**Danio rerio nop9, NOP9 nucleolar protein [E7EZJ0]**

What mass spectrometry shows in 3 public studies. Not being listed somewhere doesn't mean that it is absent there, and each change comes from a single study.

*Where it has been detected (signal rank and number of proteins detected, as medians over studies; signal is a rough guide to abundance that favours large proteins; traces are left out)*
PAC2 cells  rank 2600 of 6400 (1 study)
embryo  rank 4300 of 7700 (1 study)
liver  rank 3600 of 5200 (1 study)